# Plasmodium falciparum PF3D7_1129800 – Uncharacterized protein

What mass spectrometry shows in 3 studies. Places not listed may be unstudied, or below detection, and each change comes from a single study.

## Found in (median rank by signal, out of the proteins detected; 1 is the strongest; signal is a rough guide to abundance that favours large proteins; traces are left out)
asexual blood stage (Plasmodium falciparum with Homo sapiens); no. 2000 of 5900 (1 study)
gametocytes; no. 2200 of 4300 (1 study)
cultured cells; no. 2500 of 3800 (2 studies, 2400 to 2600)